# Proteins in sucrose-gradient light-membrane fractions from mouse J774 macrophages expressing mVenus-NLRP3 [1-205 of 3085]

Mouse J774 macrophage cells lacking their own NLRP3 and the adaptor ASC were engineered to express fluorescent mVenus-tagged NLRP3 under doxycycline control, together with a PI4P-binding probe that marks the trans-Golgi network. The study found that priming by the kinase IKKβ recruits NLRP3 to PI4P on the trans-Golgi network. In that state, NEK7, long thought indispensable for NLRP3 activation, was not needed for inflammasome formation. The cells were left unstimulated or primed with LPS, with or without the IKKβ inhibitor TPCA-1. They were then gently homogenized, and the light-membrane pellet from high-speed centrifugation was separated on a continuous sucrose density gradient. Two gradient fractions of different density are combined here to give an overall view of what this crude membrane preparation contains.

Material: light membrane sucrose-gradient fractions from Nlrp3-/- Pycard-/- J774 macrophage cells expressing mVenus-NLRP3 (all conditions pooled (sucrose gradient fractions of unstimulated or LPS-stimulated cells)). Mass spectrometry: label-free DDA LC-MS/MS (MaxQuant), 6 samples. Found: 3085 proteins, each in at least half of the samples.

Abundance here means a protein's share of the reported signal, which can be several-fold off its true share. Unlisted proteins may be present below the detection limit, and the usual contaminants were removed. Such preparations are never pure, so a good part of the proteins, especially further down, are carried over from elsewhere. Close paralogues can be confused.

| symbol | description | share (%) | seen in | usual location |
| --- | --- | --- | --- | --- |
| Actb | Actin, cytoplasmic 1 | 3.2 | 6/6 | cytoplasm and cytoskeleton |
| Eef1a1 | Elongation factor 1-alpha 1 | 2.6 | 6/6 | cytoplasm and nucleus |
| Hspa5 | Endoplasmic reticulum chaperone BiP | 2.1 | 6/6 | endoplasmic reticulum and melanosome |
| Vim | Vimentin | 1.8 | 6/6 | cytoplasm and cytoskeleton |
| Hnrnpa2b1 | Heterogeneous nuclear ribonucleoproteins A2/B1 | 1.6 | 6/6 | nucleus and nucleoplasm |
| Hsp90b1 | Endoplasmin | 1.5 | 6/6 | endoplasmic reticulum and sarcoplasmic reticulum lumen |
| Pdia3 | Protein disulfide-isomerase A3 | 1.2 | 6/6 | endoplasmic reticulum and melanosome |
| Hnrnpa3 | Heterogeneous nuclear ribonucleoprotein A3 | 0.99 | 6/6 | nucleus |
| Rps4x | Small ribosomal subunit protein eS4 | 0.9 | 6/6 | cytoplasm and nucleus |
| Rnf213 | E3 ubiquitin-protein ligase RNF213 | 0.89 | 6/6 | cytoplasm and cytosol |
| Calr | Calreticulin | 0.87 | 6/6 | endoplasmic reticulum and cytoplasm |
| Plec | Plectin | 0.85 | 6/6 | cytoplasm and cytoskeleton |
| Hspa8 | Heat shock cognate 71 kDa protein | 0.84 | 6/6 | cytoplasm and melanosome |
| Eef1g | Elongation factor 1-gamma | 0.83 | 6/6 |  |
| Eif3a | Eukaryotic translation initiation factor 3 subunit A | 0.82 | 6/6 | cytoplasm and cytoskeleton |
| Ptbp1 | Polypyrimidine tract-binding protein 1 | 0.73 | 6/6 | nucleus |
| Eef2 | Elongation factor 2 | 0.71 | 6/6 | cytoplasm and nucleus |
| Cltc | Clathrin heavy chain 1 | 0.66 | 6/6 | cytoplasmic vesicle membrane and membrane |
| Rpl3 | Large ribosomal subunit protein uL3 | 0.66 | 6/6 | nucleus and nucleolus |
| P4hb | Protein disulfide-isomerase | 0.64 | 6/6 | endoplasmic reticulum and melanosome |
| Eif4a1 | Eukaryotic initiation factor 4A-I | 0.61 | 6/6 | cytoplasm and perinuclear region |
| Eef1d | Elongation factor 1-delta | 0.61 | 6/6 |  |
| Rps3 | Small ribosomal subunit protein uS3 | 0.6 | 6/6 | cytoplasm and nucleus |
| Snd1 | Staphylococcal nuclease domain-containing protein 1 | 0.56 | 6/6 | cytoplasm and nucleus |
| Rps3a | Small ribosomal subunit protein eS1 | 0.54 | 6/6 | cytoplasm and nucleus |
| Eif2s3x/Eif2s3y | Eukaryotic translation initiation factor 2 subunit 3, X-linked | 0.51 | 6/6 | cytoplasm and cytosol |
| Rpn1 | Dolichyl-diphosphooligosaccharide--protein glycosyltransferase subunit 1 | 0.5 | 6/6 | endoplasmic reticulum |
| Rack1 | Small ribosomal subunit protein RACK1 | 0.48 | 6/6 | cell membrane and cytoplasm |
| Eif3i | Eukaryotic translation initiation factor 3 subunit I | 0.45 | 6/6 | cytoplasm |
| Rpl15 | Large ribosomal subunit protein eL15 | 0.45 | 6/6 | cytoplasm |
| Cct8 | T-complex protein 1 subunit theta | 0.44 | 6/6 | cytoplasm and cytoskeleton |
| Cat | Catalase | 0.43 | 6/6 | peroxisome |
| Eif3f | Eukaryotic translation initiation factor 3 subunit F | 0.43 | 6/6 | cytoplasm |
| Eif3b | Eukaryotic translation initiation factor 3 subunit B | 0.43 | 6/6 | cytoplasm and stress granule |
| Rpsa | Small ribosomal subunit protein uS2 | 0.43 | 6/6 | cell membrane and cytoplasm |
| Pabpc1 | Polyadenylate-binding protein 1 | 0.43 | 6/6 | cytoplasm and stress granule |
| Rps9 | Small ribosomal subunit protein uS4 | 0.42 | 6/6 | cytoplasm and nucleus |
| Eif3c | Eukaryotic translation initiation factor 3 subunit C | 0.42 | 6/6 | cytoplasm |
| Rps7 | Small ribosomal subunit protein eS7 | 0.42 | 6/6 | cytoplasm and cytoskeleton |
| Eif3l | Eukaryotic translation initiation factor 3 subunit L | 0.41 | 6/6 | cytoplasm |
| Rps10 | Small ribosomal subunit protein eS10 | 0.41 | 6/6 | cytoplasm and nucleus |
| Cct2 | T-complex protein 1 subunit beta | 0.41 | 6/6 | cytoplasm |
| Rtn4 | Reticulon-4 | 0.4 | 6/6 | endoplasmic reticulum and cell membrane |
| Rpl10a | Ribosomal protein | 0.4 | 6/6 |  |
| Farsa | Phenylalanine--tRNA ligase alpha subunit | 0.39 | 5/6 | cytoplasm |
| Ddx3x/D1Pas1 | ATP-dependent RNA helicase DDX3X | 0.39 | 6/6 | cell membrane and nucleus |
| G3bp1 | Ras GTPase-activating protein-binding protein 1 | 0.39 | 6/6 | cytoplasm and cytosol |
| Hnrnpa1 | Heterogeneous nuclear ribonucleoprotein A1 | 0.38 | 6/6 | nucleus and cytoplasm |
| Tcp1 | T-complex protein 1 subunit alpha | 0.36 | 6/6 | cytoplasm and cytosol |
| Eif3h | Eukaryotic translation initiation factor 3 subunit H | 0.36 | 6/6 | cytoplasm |
| Rps18 | Small ribosomal subunit protein uS13 | 0.36 | 6/6 | cytoplasm |
| Farsb | Phenylalanine--tRNA ligase beta subunit | 0.36 | 5/6 | cytoplasm |
| Canx | Calnexin | 0.35 | 6/6 | endoplasmic reticulum and mitochondrion |
| Cct3 | T-complex protein 1 subunit gamma | 0.35 | 6/6 | cytoplasm |
| Rps20 | Small ribosomal subunit protein uS10 | 0.35 | 6/6 | cytoplasm |
| Rpn2 | Dolichyl-diphosphooligosaccharide--protein glycosyltransferase subunit 2 | 0.34 | 6/6 | endoplasmic reticulum |
| Hnrnpl | Heterogeneous nuclear ribonucleoprotein L | 0.34 | 6/6 |  |
| Ganab | Neutral alpha-glucosidase AB | 0.34 | 6/6 | endoplasmic reticulum and Golgi |
| Rpl9 | Large ribosomal subunit protein uL6 | 0.33 | 6/6 | cytoplasm |
| Rps12 | Small ribosomal subunit protein eS12 | 0.33 | 6/6 | nucleus and nucleolus |
| Rps15a | Small ribosomal subunit protein uS8 | 0.32 | 6/6 | cytoplasm and nucleus |
| Rplp2 | Large ribosomal subunit protein P2 | 0.31 | 6/6 |  |
| Eprs1 | Bifunctional glutamate/proline--tRNA ligase | 0.31 | 6/6 | cytoplasm and cytosol |
| Cct4 | T-complex protein 1 subunit delta | 0.31 | 6/6 | cytoplasm and melanosome |
| Sfpq | Splicing factor, proline- and glutamine-rich | 0.31 | 6/6 | nucleus and cytoplasm |
| Eif3e | Eukaryotic translation initiation factor 3 subunit E | 0.31 | 6/6 | cytoplasm and nucleus |
| Rpl18a | Large ribosomal subunit protein eL20 | 0.31 | 6/6 | cytoplasm |
| Vars1 | Valine--tRNA ligase | 0.31 | 6/6 |  |
| Rpl14 | Large ribosomal subunit protein eL14 | 0.31 | 6/6 | cytoplasm |
| Rpl7a | Large ribosomal subunit protein eL8 | 0.3 | 6/6 | cytoplasm |
| Rps16 | Small ribosomal subunit protein uS9 | 0.3 | 6/6 | cytoplasm and nucleus |
| Rpl8 | Large ribosomal subunit protein uL2 | 0.3 | 6/6 | cytoplasm |
| Ddx5 | Probable ATP-dependent RNA helicase DDX5 | 0.29 | 6/6 | nucleus and nucleolus |
| Cct5 | T-complex protein 1 subunit epsilon | 0.29 | 6/6 | cytoplasm and cytoskeleton |
| Nmt1 | Glycylpeptide N-tetradecanoyltransferase 1 | 0.29 | 6/6 | cytoplasm and cytosol |
| Lrp1 | Prolow-density lipoprotein receptor-related protein 1 | 0.28 | 6/6 | cell membrane and membrane |
| Rbm3 | RNA-binding protein 3 | 0.28 | 6/6 | nucleus and cytoplasm |
| Cct7 | T-complex protein 1 subunit eta | 0.28 | 6/6 | cytoplasm |
| Msn | Moesin | 0.28 | 6/6 | cell membrane and cytoplasm |
| Gcn1 | Stalled ribosome sensor GCN1 | 0.28 | 6/6 | cytoplasm |
| Rpl7 | Large ribosomal subunit protein uL30 | 0.27 | 6/6 | cytoplasm |
| Rps17 | Small ribosomal subunit protein eS17 | 0.27 | 6/6 | cytoplasm and nucleus |
| Rpl6 | Large ribosomal subunit protein eL6 | 0.27 | 6/6 | cytoplasm and cytosol |
| Dync1h1 | Cytoplasmic dynein 1 heavy chain 1 | 0.27 | 6/6 | cytoplasm and cytoskeleton |
| Cct6a | T-complex protein 1 subunit zeta | 0.27 | 6/6 | cytoplasm |
| Hsp90ab1 | Heat shock protein HSP 90-beta | 0.27 | 6/6 | cytoplasm and melanosome |
| Rps2 | Small ribosomal subunit protein uS5 | 0.27 | 6/6 | cytoplasm and nucleus |
| Eif4g1 | Eukaryotic translation initiation factor 4 gamma 1 | 0.26 | 6/6 | cytoplasm and nucleus |
| Rpl4 | Large ribosomal subunit protein uL4 | 0.26 | 6/6 | cytoplasm |
| Rpl5 | Large ribosomal subunit protein uL18 | 0.26 | 6/6 | cytoplasm and nucleus |
| Ncl | Nucleolin | 0.26 | 6/6 | nucleus and nucleolus |
| Rpl12 | Large ribosomal subunit protein uL11 | 0.25 | 6/6 | cytoplasm |
| H2bc4/H2bc18/H2bc9/… | Histone H2B type 1-C/E/G | 0.25 | 6/6 | nucleus and chromosome |
| Rpl26 | Large ribosomal subunit protein uL24 | 0.25 | 6/6 | cytoplasm |
| Btf3 | Transcription factor BTF3 | 0.25 | 6/6 | cytoplasm and nucleus |
| Rplp0 | Large ribosomal subunit protein uL10 | 0.25 | 6/6 | nucleus and cytoplasm |
| Rps11 | Small ribosomal subunit protein uS17 | 0.24 | 6/6 | cytoplasm and nucleus |
| Rps14 | Small ribosomal subunit protein uS11 | 0.24 | 6/6 | cytoplasm and nucleus |
| Caprin1 | Caprin-1 | 0.24 | 6/6 | cytoplasm and cytoplasmic ribonucleoprotein granule |
| Pa2g4 | Proliferation-associated protein 2G4 | 0.24 | 6/6 | cytoplasm and nucleus |
| Rps13 | Small ribosomal subunit protein uS15 | 0.24 | 6/6 | cytoplasm and nucleus |
| Hnrnpk | Heterogeneous nuclear ribonucleoprotein K | 0.24 | 6/6 | cytoplasm and nucleus |
| Rpl17 | Large ribosomal subunit protein uL22 | 0.24 | 6/6 | cytoplasm |
| Rpl10/Rpl10l | Large ribosomal subunit protein uL16 | 0.24 | 6/6 | cytoplasm |
| Serbp1 | SERPINE1 mRNA-binding protein 1 | 0.23 | 6/6 | cytoplasm and nucleus |
| Dars1 | Aspartate--tRNA ligase, cytoplasmic | 0.23 | 6/6 | cytoplasm |
| Eif2s1 | Eukaryotic translation initiation factor 2 subunit 1 | 0.23 | 6/6 | cytoplasm and stress granule |
| Hnrnpu | Heterogeneous nuclear ribonucleoprotein U | 0.23 | 6/6 | nucleus and chromosome |
| Rps19 | Small ribosomal subunit protein eS19 | 0.22 | 6/6 | cytoplasm and nucleus |
| Eif3d | Eukaryotic translation initiation factor 3 subunit D | 0.22 | 6/6 | cytoplasm |
| Eef1b | Elongation factor 1-beta | 0.22 | 6/6 |  |
| Eif3m | Eukaryotic translation initiation factor 3 subunit M | 0.22 | 6/6 | cytoplasm |
| Rps8 | Small ribosomal subunit protein eS8 | 0.22 | 6/6 | cytoplasm and membrane |
| Syncrip | Heterogeneous nuclear ribonucleoprotein Q | 0.21 | 6/6 | nucleus and nucleoplasm |
| Hyou1 | Hypoxia up-regulated protein 1 | 0.21 | 6/6 | endoplasmic reticulum |
| Rps5 | Small ribosomal subunit protein uS7 | 0.21 | 6/6 | cytoplasm and nucleus |
| Iars1 | Isoleucine--tRNA ligase, cytoplasmic | 0.21 | 6/6 | cytoplasm and cytosol |
| Pdia6 | Protein disulfide-isomerase A6 | 0.21 | 6/6 | endoplasmic reticulum and cell membrane |
| Rps27a/Uba52/Ubb/… | Ubiquitin-ribosomal protein eS31 fusion protein | 0.21 | 6/6 | cytoplasm and nucleus |
| H4c1 | Histone H4 | 0.21 | 5/6 | nucleus and chromosome |
| Hist2h2aa1/H2ac20 | Histone H2A type 2-A | 0.2 | 5/6 | nucleus and chromosome |
| Naca | Nascent polypeptide-associated complex subunit alpha | 0.2 | 6/6 | cytoplasm and nucleus |
| Mars1 | Methionine--tRNA ligase, cytoplasmic | 0.2 | 6/6 | cytoplasm and cytosol |
| Anxa2 | Annexin A2 | 0.19 | 6/6 | secreted and extracellular space |
| Ddx39b | Spliceosome RNA helicase Ddx39b | 0.19 | 6/6 | nucleus and cytoplasm |
| Ddx1 | ATP-dependent RNA helicase DDX1 | 0.19 | 6/6 | nucleus and cytoplasm |
| Hdlbp | Vigilin | 0.19 | 6/6 | cytoplasm and nucleus |
| Rpl11 | Large ribosomal subunit protein uL5 | 0.19 | 6/6 | nucleus and nucleolus |
| Ddost | Dolichyl-diphosphooligosaccharide--protein glycosyltransferase 48 kDa subunit | 0.19 | 5/6 | endoplasmic reticulum |
| Copa | Coatomer subunit alpha | 0.18 | 6/6 | cytoplasm and Golgi |
| Hnrnpm | Heterogeneous nuclear ribonucleoprotein M | 0.18 | 6/6 | nucleus |
| Rrbp1 | Ribosome-binding protein 1 | 0.18 | 6/6 | endoplasmic reticulum |
| Vapa | Vesicle-associated membrane protein-associated protein A | 0.18 | 6/6 | endoplasmic reticulum and cell membrane |
| Dock2 | Dedicator of cytokinesis protein 2 | 0.18 | 6/6 | endomembrane system and cytoplasm |
| Ctsb | Cathepsin B | 0.18 | 6/6 | lysosome and melanosome |
| Iqgap1 | Ras GTPase-activating-like protein IQGAP1 | 0.17 | 6/6 | cell membrane and nucleus |
| Kars1 | Lysine--tRNA ligase | 0.17 | 6/6 | cytoplasm and cytosol |
| Ahnak | AHNAK nucleoprotein | 0.17 | 6/6 |  |
| Atp2a2 | Sarcoplasmic/endoplasmic reticulum calcium ATPase 2 | 0.17 | 6/6 | endoplasmic reticulum and sarcoplasmic reticulum membrane |
| Slc25a5 | ADP/ATP translocase 2 | 0.17 | 6/6 | mitochondrion and membrane |
| Eif3g | Eukaryotic translation initiation factor 3 subunit G | 0.17 | 6/6 | cytoplasm and nucleus |
| Eif3k | Eukaryotic translation initiation factor 3 subunit K | 0.17 | 6/6 | nucleus and cytoplasm |
| Acaa1a | 3-ketoacyl-CoA thiolase A, peroxisomal | 0.17 | 6/6 | peroxisome |
| Vcp | Transitional endoplasmic reticulum ATPase | 0.17 | 6/6 | cytoplasm and cytosol |
| Atp5f1b | ATP synthase F(1) complex catalytic subunit beta, mitochondrial | 0.16 | 6/6 | mitochondrion |
| Atp1a1 | Sodium/potassium-transporting ATPase subunit alpha-1 | 0.16 | 6/6 | cell membrane and basolateral cell membrane |
| Fau | Ubiquitin-like FUBI-ribosomal protein eS30 fusion protein | 0.16 | 6/6 | nucleus and cytoplasm |
| Eif4g2 | Eukaryotic translation initiation factor 4 gamma 2 | 0.16 | 6/6 |  |
| Lars1 | Leucine--tRNA ligase, cytoplasmic | 0.16 | 6/6 | cytoplasm |
| Rps23 | Small ribosomal subunit protein uS12 | 0.16 | 6/6 | cytoplasm and cytosol |
| Metap1 | Methionine aminopeptidase 1 | 0.16 | 5/6 | cytoplasm |
| Csde1 | Cold shock domain-containing protein E1 | 0.16 | 6/6 | cytoplasm and stress granule |
| Rps15 | Small ribosomal subunit protein uS19 | 0.16 | 6/6 | cytoplasm |
| Eif2a | Eukaryotic translation initiation factor 2A | 0.16 | 4/6 |  |
| Cap1 | Adenylyl cyclase-associated protein 1 | 0.16 | 6/6 | cell membrane |
| Rpl13 | Large ribosomal subunit protein eL13 | 0.15 | 5/6 | cytoplasm |
| Rpl23a | Large ribosomal subunit protein uL23 | 0.15 | 6/6 | cytoplasm and nucleus |
| Rpl27 | Large ribosomal subunit protein eL27 | 0.15 | 5/6 | cytoplasm and cytosol |
| Emc1 | ER membrane protein complex subunit 1 | 0.15 | 6/6 | endoplasmic reticulum |
| Nono | Non-POU domain-containing octamer-binding protein | 0.15 | 6/6 | nucleus and nucleolus |
| Hnrnpab | Heterogeneous nuclear ribonucleoprotein A/B | 0.15 | 6/6 | nucleus and cytoplasm |
| Rpl32 | Large ribosomal subunit protein eL32 | 0.15 | 6/6 | cytoplasm |
| Qars1 | Glutamine--tRNA ligase | 0.15 | 6/6 | cytoplasm and cytosol |
| Rtcb | RNA-splicing ligase RtcB homolog | 0.15 | 6/6 | nucleus and cytoplasm |
| Eif3j1/Eif3j2 | Eukaryotic translation initiation factor 3 subunit J-A | 0.15 | 3/6 | cytoplasm |
| Tubb4b/Tubb4a | Tubulin beta-4B chain | 0.15 | 6/6 | cytoplasm and cytoskeleton |
| Pdia4 | Protein disulfide-isomerase A4 | 0.14 | 6/6 | endoplasmic reticulum and melanosome |
| Rpl18 | Large ribosomal subunit protein eL18 | 0.14 | 5/6 | cytoplasm and cytosol |
| Fkbp3 | Peptidyl-prolyl cis-trans isomerase FKBP3 | 0.14 | 5/6 | nucleus |
| Por | NADPH--cytochrome P450 reductase | 0.14 | 6/6 | endoplasmic reticulum |
| Rars1 | Arginine--tRNA ligase, cytoplasmic | 0.14 | 6/6 | cytoplasm and cytosol |
| Rpl30 | Large ribosomal subunit protein eL30 | 0.14 | 6/6 | cytoplasm |
| Copb1 | Coatomer subunit beta | 0.13 | 6/6 | cytoplasm and Golgi |
| Rps24 | Small ribosomal subunit protein eS24 | 0.13 | 6/6 | cytoplasm and nucleus |
| Gnai2 | Guanine nucleotide-binding protein G(i) subunit alpha-2 | 0.13 | 6/6 | cytoplasm and cytoskeleton |
| Rps6 | Small ribosomal subunit protein eS6 | 0.13 | 6/6 | cytoplasm and nucleus |
| Elmo1 | Engulfment and cell motility protein 1 | 0.13 | 6/6 | cytoplasm and cell membrane |
| Banf1 | Barrier-to-autointegration factor | 0.13 | 6/6 | nucleus and chromosome |
| Itgam |  | 0.13 | 6/6 |  |
| Uggt1 | UDP-glucose:glycoprotein glucosyltransferase 1 | 0.12 | 6/6 | endoplasmic reticulum |
| Psmd2 | 26S proteasome non-ATPase regulatory subunit 2 | 0.12 | 6/6 |  |
| Agps | Alkyldihydroxyacetonephosphate synthase, peroxisomal | 0.12 | 6/6 | peroxisome |
| M6pr | Cation-dependent mannose-6-phosphate receptor | 0.12 | 6/6 | lysosome |
| G3bp2 | Ras GTPase-activating protein-binding protein 2 | 0.12 | 6/6 | cytoplasm and stress granule |
| Hnrnph1 | Heterogeneous nuclear ribonucleoprotein H | 0.12 | 6/6 | nucleus and nucleoplasm |
| Rpl37a | Large ribosomal subunit protein eL43 | 0.12 | 5/6 | cytoplasm |
| Myh9 | Myosin-9 | 0.12 | 6/6 | cytoplasm and cytoskeleton |
| Hnrnpd | Heterogeneous nuclear ribonucleoprotein D0 | 0.12 | 6/6 | nucleus and cytoplasm |
| Rpl21 | Large ribosomal subunit protein eL21 | 0.11 | 5/6 | cytoplasm and cytosol |
| Ppib | Peptidyl-prolyl cis-trans isomerase B | 0.11 | 6/6 | endoplasmic reticulum and melanosome |
| Cers2 | Ceramide synthase 2 | 0.11 | 6/6 | endoplasmic reticulum |
| Hsd17b12 | Very-long-chain 3-oxoacyl-CoA reductase | 0.11 | 6/6 | endoplasmic reticulum |
| Smc4 | Structural maintenance of chromosomes protein 4 | 0.11 | 6/6 | nucleus and cytoplasm |
| Rpl22 | Large ribosomal subunit protein eL22 | 0.11 | 5/6 | cytoplasm |
| Prpf19 | Pre-mRNA-processing factor 19 | 0.11 | 6/6 | nucleus and nucleoplasm |
| Gapdh | Glyceraldehyde-3-phosphate dehydrogenase | 0.11 | 6/6 | cytoplasm and cytosol |
| Abce1 | ATP-binding cassette sub-family E member 1 | 0.11 | 6/6 | cytoplasm and mitochondrion |
| Pkm | Pyruvate kinase PKM | 0.11 | 6/6 | cytoplasm and nucleus |
| Abhd12 | Lysophosphatidylserine lipase ABHD12 | 0.11 | 6/6 | endoplasmic reticulum and mitochondrion |
| Hsd17b4 | Peroxisomal multifunctional enzyme type 2 | 0.11 | 6/6 | peroxisome |
| Eif2s2 | Eukaryotic translation initiation factor 2 subunit 2 | 0.11 | 4/6 | cytoplasm and cytosol |
| Atl3 | Atlastin-3 | 0.11 | 6/6 | endoplasmic reticulum |
| Cyb5a | Cytochrome b5 | 0.1 | 6/6 | endoplasmic reticulum and microsome membrane |
| Rpl19 | Large ribosomal subunit protein eL19 | 0.1 | 6/6 | cytoplasm |
| Coro1c | Coronin-1C | 0.1 | 6/6 | cell membrane and cell projection |

Values are each protein's share of total measured intensity, not absolute amounts. The six samples are two gradient fractions from each of three replicate cultures. Actin and EEF1A1 top the list. Endoplasmic reticulum proteins follow closely, including the chaperones BiP, endoplasmin, calreticulin and protein disulfide-isomerases, along with ribophorin and reticulon-4. Many ribosomal proteins and translation factors (eIF3 subunits, EEF1A1, EEF2) are also prominent, as expected for rough-ER microsomes. Abundant cytosolic and cytoskeletal proteins such as actin, vimentin and hnRNPs are also high, a reminder that density-gradient membrane fractions are crude and carry soluble and cytoskeletal material.